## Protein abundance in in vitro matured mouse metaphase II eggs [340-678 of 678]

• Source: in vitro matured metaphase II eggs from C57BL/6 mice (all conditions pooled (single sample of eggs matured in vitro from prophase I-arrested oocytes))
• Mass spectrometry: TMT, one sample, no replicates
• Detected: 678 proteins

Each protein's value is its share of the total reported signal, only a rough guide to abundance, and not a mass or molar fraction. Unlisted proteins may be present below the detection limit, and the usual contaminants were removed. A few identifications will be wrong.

| Gene | Accession | Share (ppm) |
| --- | --- | --- |
| Parl | D6RJ50 | 140 |
| Rars1 | Q9D0I9 | 140 |
| Cops8 | Q8VBV7 | 140 |
| Calu | G3V004 | 140 |
| Rps26 | P62855 | 140 |
| Cops5 | O35864 | 140 |
| Lamp1 | P11438 | 140 |
| Rab3gap2 | Q8BMG7 | 130 |
| Sh3bgrl3 | Q91VW3 | 130 |
| G3bp2 | Q3U931 | 130 |
| Ppp1cc | A0A0G2JGC1 | 130 |
| Rplp2 | P99027 | 130 |
| Rhoa | A0A0A6YXF6 | 130 |
| Ubxn4 | A0A0R4J078 | 130 |
| Afdn | E9Q852 | 130 |
| Echs1 | Q8BH95 | 130 |
| Psmd2 | Q3TI61 | 130 |
| Rplp0 | P14869 | 130 |
| Izumo1r | B0FFS7 | 130 |
| Rpn2 | Q61833 | 130 |
| Pfdn5 | Q9WU28 | 130 |
| Abcd3 | P55096 | 130 |
| Pls1 | Q3V0K9 | 120 |
| Ap1b1 | Q5SVG5 | 120 |
| Hadhb | Q99JY0 | 120 |
| Tpmt | A0A0R4J018 | 120 |
| Eea1 | Q8BL66 | 120 |
| Rps8 | P62242 | 120 |
| Atp5h | B1ASE2 | 120 |
| Tfam | A0A0R4J1N9 | 120 |
| Pik3r1 | P26450 | 120 |
| Ddi2 | A2ADY9 | 120 |
| Gsta4 | P24472 | 120 |
| Syncrip | Q3TRV3 | 120 |
| Rab21 | P35282 | 110 |
| Slc3a2 | A0A0U1RPK4 | 110 |
| Rpl18 | A0A1B0GRZ3 | 110 |
| Psma7 | Q3TN31 | 110 |
| Capza1 | P47753 | 110 |
| Rps6 | P62754 | 110 |
| Cisd1 | Q91WS0 | 110 |
| Lancl1 | O89112 | 110 |
| Letm1 | Q9Z2I0 | 110 |
| Edc4 | G5E896 | 110 |
| Dhfr | P00375 | 100 |
| Gstt2 | Q61133 | 100 |
| Creld2 | Q9CYA0 | 100 |
| Cct6a | P80317 | 100 |
| Gps1 | Q99LD4 | 100 |
| Pdhb | Q9D051 | 100 |
| Nexn | A0A0G2JG59 | 100 |
| Atp5c1 | Q8C2Q8 | 100 |
| Jpt1 | P97825 | 100 |
| Mthfd1 | Q8BXX7 | 99 |
| Capza2 | Q3U7G3 | 99 |
| Aimp1 | P31230 | 99 |
| Uba6 | Q8C7R4 | 98 |
| Osbp | Q3B7Z2 | 98 |
| Dync1h1 | Q9JHU4 | 97 |
| Kpna7 | C0LLJ0 | 96 |
| Paip1 | D3Z3J6 | 96 |
| Copb2 | O55029 | 96 |
| Gm13023 | A2A8N2 | 95 |
| Nudcd3 | Q8R1N4 | 95 |
| Dnajb11 | Q99KV1 | 95 |
| Coro1c | Q3TEU8 | 93 |
| Ndufb10 | D3YUK4 | 91 |
| Timm44 | Q8R3X4 | 91 |
| Ipo9 | E9QKZ2 | 91 |
| Elavl2 | B1AXZ0 | 91 |
| Usp9x | Q4FE56 | 89 |
| Sec22b | E9Q6R3 | 88 |
| Arf3 | P61205 | 88 |
| Afg3l2 | Q3UDQ7 | 88 |
| Cab39 | Q8K312 | 87 |
| Vac14 | Q80WQ2 | 87 |
| Ddx3x | B7ZWF1 | 85 |
| Rack1 | P68040 | 85 |
| Hnrnpa1 | P49312 | 85 |
| Fis1 | G3X9U9 | 85 |
| Tm9sf2 | P58021 | 85 |
| Kbtbd8 | Q3UQV5 | 84 |
| Cycs | P62897 | 84 |
| Nap1l1 | Q3TF41 | 84 |
| Nipsnap1 | O55125 | 84 |
| Ube2n | P61089 | 83 |
| Ppib | Q6ZQM2 | 83 |
| Cdk5 | A0A0G2JDL3 | 83 |
| Hnrnpa2b1 | B7ZP22 | 82 |
| Upf1 | Q9EPU0 | 82 |
| Sucla2 | Q9Z2I9 | 82 |
| Usp5 | Q3U4W8 | 82 |
| Arpc5l | Q9D898 | 81 |
| Ndufs3 | Q9DCT2 | 81 |
| Nt5c2 | Q3V1L4 | 81 |
| Hint1 | P70349 | 80 |
| Sec23a | E9Q1S3 | 80 |
| Wdr82 | Q8BFQ4 | 80 |
| Acsl1 | D3Z041 | 79 |
| Gpx1 | A0A0A6YY34 | 79 |
| Atp6v1a | P50516 | 78 |
| Adprh | P54923 | 78 |
| Sfpq | Q8VIJ6 | 77 |
| Eif5 | Q8BVV6 | 76 |
| Eloc | A0A087WQE6 | 76 |
| Dstn | Q9R0P5 | 76 |
| Ap1m1 | P35585 | 75 |
| Atg5 | Q99J83 | 75 |
| Lhpp | Q9D7I5 | 73 |
| Dctn2 | Q99KJ8 | 73 |
| Elmod2 | A0A1B0GRZ8 | 72 |
| Akap12 | Q9WTQ5 | 72 |
| Pdha1 | P35486 | 71 |
| Psmb1 | O09061 | 70 |
| Aco1 | P28271 | 70 |
| Fam114a2 | Q8VE88 | 69 |
| Atp5o | Q3TF25 | 69 |
| Ubr4 | A2AN08 | 69 |
| Ncl | P09405 | 67 |
| Map4 | P27546 | 67 |
| Myo1b | E9QNH6 | 66 |
| Stat3 | Q6GU23 | 66 |
| Ap1m2 | A0A0R4IZX6 | 66 |
| Atp6v0d1 | P51863 | 65 |
| Cul4b | E9PXY1 | 65 |
| Gcat | O88986 | 65 |
| Sart3 | Q9JLI8 | 65 |
| Rps16 | P14131 | 65 |
| Ada | P03958 | 65 |
| Naca | Q3UK68 | 65 |
| Spr | Q64105 | 64 |
| Sar1a | Q3TXJ4 | 64 |
| Rps9 | F7CJS8 | 64 |
| Fbp1 | Q9QXD6 | 64 |
| Slc25a15 | Q9WVD5 | 63 |
| Bmp15 | Q3UWT0 | 63 |
| Atp1a1 | Q8R3M4 | 63 |
| Me2 | Q3TSD4 | 63 |
| Atp2a2 | O55143 | 62 |
| Cyb5r3 | Q9DCN2 | 62 |
| Q9QYT0 | Q9QYT0 | 61 |
| Idh1 | O88844 | 61 |
| Fkbp2 | P45878 | 61 |
| Cpne3 | Q3UJS6 | 61 |
| Xpo7 | Q9EPK7 | 60 |
| Ganab | Q8BHN3 | 60 |
| Flna | B7FAV1 | 60 |
| Eif4g1 | A0A0J9YUS5 | 59 |
| Uqcrb | Q9CQB4 | 59 |
| Ap2b1 | H3BKM0 | 59 |
| Zar1 | Q80SU3 | 58 |
| Fam162a | Q9D6U8 | 58 |
| Rps13 | Q921R2 | 58 |
| Nans | Q99J77 | 57 |
| Dcaf8 | Q8N7N5 | 57 |
| Aspscr1 | Q8VBT9 | 57 |
| Plin3 | Q2XSQ4 | 57 |
| Fh | P97807 | 56 |
| Vamp7 | P70280 | 56 |
| Opa1 | E0CXD1 | 56 |
| Cab39l | Q9DB16 | 56 |
| Cul3 | E9Q4T8 | 55 |
| Ldhd | Q9D635 | 55 |
| Gars1 | Q9CZD3 | 55 |
| Tpd52l2 | F6VQ81 | 55 |
| Slc25a35 | A0A0A0MQ70 | 55 |
| Cul4a | Q3TCH7 | 55 |
| Manf | F6USD5 | 55 |
| Ubqln1 | Q3T992 | 55 |
| Ppa1 | Q8BTY3 | 55 |
| Rpl27 | P61358 | 54 |
| Ktn1 | A0A087WS04 | 54 |
| Abhd12 | D6RFU2 | 54 |
| Gm10020 | E9QAZ2 | 54 |
| Mpst | Q99J99 | 53 |
| Ak4 | Q9WUR9 | 53 |
| Scfd1 | Q8BRF7 | 53 |
| Pafah1b1 | P63005 | 53 |
| Rpl10a | Q3U561 | 52 |
| Cdc42 | P60766 | 52 |
| Gnb1 | P62874 | 51 |
| Acadsb | Q7TMY2 | 51 |
| Q8BT78 | Q8BT78 | 51 |
| Csnk2a1 | Q60737 | 51 |
| Ddx1 | Q91VR5 | 51 |
| Gm45233 | A0A0N4SWE9 | 51 |
| Ddx39 | Q3T9L0 | 50 |
| Gmps | Q3THK7 | 50 |
| Psma1 | A0A1B0GS70 | 50 |
| Sae1 | Q9R1T2 | 50 |
| Hibadh | A0ZNJ2 | 50 |
| Serbp1 | A0A0N4SV32 | 49 |
| Impdh2 | P24547 | 49 |
| Dsp | E9PZW0 | 49 |
| Psmb4 | P99026 | 49 |
| Copb1 | Q9JIF7 | 48 |
| Idh3g | Q3TKM5 | 48 |
| Cse1l | Q9ERK4 | 48 |
| Gng12 | A0A0N4SVT3 | 47 |
| Eprs | B9EIU1 | 46 |
| Rrm2b | Q6PEE3 | 46 |
| Lrrc47 | Q505F5 | 46 |
| Copa | Q63ZW9 | 45 |
| Pgm2l1 | Q8CAA7 | 44 |
| Eef2k | O08796 | 44 |
| Q8R4A4 | Q8R4A4 | 43 |
| mCG_6739 | Q8C1L7 | 42 |
| Uggt1 | Q6P5E4 | 41 |
| Uqcrc2 | Q9DB77 | 41 |
| Vps35 | Q3UQJ1 | 41 |
| Diaph1 | D3Z074 | 41 |
| Phb2 | O35129 | 40 |
| Cgn | D3YUW7 | 40 |
| Hnrnpa3 | Q58E39 | 39 |
| Pcx | G5E8R3 | 39 |
| Acot8 | Q8BZR4 | 39 |
| Pik3cd | O35904 | 39 |
| Eif4e1b | E9Q0M0 | 38 |
| ppp2r5d | Q8K5D8 | 38 |
| Aars | Q3TZ32 | 38 |
| Rpl9-ps6 | A0A140T8T4 | 37 |
| Iars1 | Q8BU30 | 37 |
| Rnf114 | Q3UC35 | 37 |
| Nln | Q91YP2 | 37 |
| Rpl30 | Q497D7 | 37 |
| Pcna-ps2 | A0A140T8V5 | 37 |
| Mrps36 | Q9D6T9 | 37 |
| Mms19 | Q9D071 | 36 |
| Psmd1 | Q8CGI9 | 36 |
| Clpb | Q3UGS9 | 36 |
| Rpl10 | I7HLV2 | 36 |
| Dlgap4 | E9PUF2 | 35 |
| Txnrd1 | Q9JMH6 | 35 |
| Qdpr | D3YWR7 | 35 |
| Rdh11 | Q9R1R9 | 35 |
| Rhpn2 | Q497Z4 | 34 |
| Psmc4 | Q3UBF0 | 34 |
| Ssb | A2AR07 | 34 |
| Esyt1 | Q3U7R1 | 34 |
| Eif3j | Q2YDW1 | 34 |
| Puf60 | Q3UEB3 | 33 |
| Rras | A0A1B0GRG1 | 33 |
| Rad23b | Q3TJ52 | 33 |
| Q9D015 | Q9D015 | 32 |
| Rpl7 | P14148 | 32 |
| Txndc17 | Q9CQM5 | 31 |
| Usp14 | E9PYI8 | 31 |
| Psma6 | E0CXB1 | 31 |
| Dcun1d1 | A0A140T8R8 | 30 |
| Dop1b | Q3UHQ6 | 30 |
| Hbat1 | A8DUV1 | 30 |
| Pccb | E9Q1J7 | 29 |
| Pgm2 | Q3U6X6 | 29 |
| Rps12 | P63323 | 29 |
| Eif3l | Q8QZY1 | 29 |
| Gfpt1 | P47856 | 29 |
| Pfdn4 | E9Q6U4 | 28 |
| Iqgap1 | Q3TPD2 | 28 |
| Slc44a2 | A0A1L1SVG6 | 28 |
| Uba2 | Q9Z1F9 | 28 |
| Cmas | A0A0N4SW65 | 28 |
| Park7 | A2A815 | 27 |
| Scp2 | P32020 | 27 |
| Ruvbl2 | Q3UXP2 | 27 |
| Hnrnpul2 | Q00PI9 | 27 |
| Fbxo7 | Q3U7U3 | 26 |
| Vps26a | P40336 | 25 |
| Vamp3 | P63024 | 25 |
| Pithd1 | B1AV57 | 25 |
| Tmem14c | Q8C297 | 24 |
| Abcf3 | Q8K268 | 24 |
| Actr3 | A0A087WRA1 | 24 |
| Kif2a | F8VQ42 | 24 |
| Atp6v1c1 | Q3TG21 | 23 |
| Rpl8 | P62918 | 23 |
| Sypl | D6RFU9 | 23 |
| Stoml2 | A2AG41 | 22 |
| Rab5c | P35278 | 22 |
| Nasp | B1AU75 | 22 |
| Dnaja3 | Q3TJA9 | 21 |
| Adk | P55264 | 21 |
| Nfs1 | Q921V3 | 21 |
| Vps4a | Q3TDX2 | 20 |
| Eif4e3 | Q9DBB5 | 20 |
| Naa16 | Q9DBB4 | 19 |
| Psmc5 | Q99KR1 | 19 |
| Gsn | Q3U9Q8 | 19 |
| Chchd3 | S4R238 | 19 |
| Fkbp3 | Q62446 | 19 |
| Me1 | Q99LF5 | 18 |
| Nceh1 | Q8BLF1 | 18 |
| Rcn2 | Q8BP92 | 18 |
| Rpl7a | P12970 | 18 |
| Hn1l | Q3U7P4 | 17 |
| Myo5b | G5E8G6 | 17 |
| Coasy | Q9DBL7 | 17 |
| Mtx1 | G3XA66 | 17 |
| Caprin2 | Q05A80 | 16 |
| Aldh4a1 | Q8CHT0 | 16 |
| Ruvbl1 | P60122 | 16 |
| Csrp1 | P97315 | 16 |
| Eif4e | A0A0G2JFB4 | 16 |
| Naa50 | Q6PGB6 | 16 |
| Polr2g | P62488 | 16 |
| Psmc3 | A2AGN7 | 15 |
| Adsl | E9Q242 | 15 |
| Psap | Q3TWM9 | 14 |
| Tacc2 | E9Q8T1 | 14 |
| Atic | Q9CWJ9 | 14 |
| Cnot1 | A0A1D5RMD8 | 13 |
| mKIAA1256 | Q80TG5 | 13 |
| Ube2o | Q6ZPJ3 | 13 |
| Ckap5 | Z4YL78 | 11 |
| Ppm1h | Q3UYC0 | 11 |
| Chchd6 | E9Q4M4 | 10 |
| C330027C09Rik | D3Z7B5 | 9.8 |
| Pbdc1 | Q9D0B6 | 9.3 |
| Usp7 | F8VPX1 | 8.9 |
| Myo10 | D3YXU7 | 8.6 |
| Myo18a | E9QA74 | 7.4 |
| Oat | P29758 | 7.3 |
| Chdh | Q8BIU1 | 6.9 |
| Pank2 | Q7M753 | 6.8 |
| Pdcd5 | P56812 | 6.5 |
| Pin1rt1 | Q3ULQ2 | 6.4 |
| Acaa1a | Q8BLD7 | 6.3 |
| Dnajc13 | G3X922 | 5.6 |
| Ddx5 | S4R1I6 | 5.5 |
| Slbp | A0A0J9YV40 | 5.1 |
| Samm50 | Q8BGH2 | 4.7 |
| Eif3b | Q8JZQ9 | 3.9 |
| Psmc2 | P46471 | 3.2 |
| Lpin2 | Q3UWC4 | 3 |
| Fkbp4 | P30416 | 2.6 |
| Prkcsh | O08795 | 2.4 |
| Cap1 | P40124 | 1.7 |
| Atp2c1 | Q8BMS7 | 1.4 |
| Rpl5 | Q3TKR5 | 1.3 |
| Psma3 | E0CX62 | 1.2 |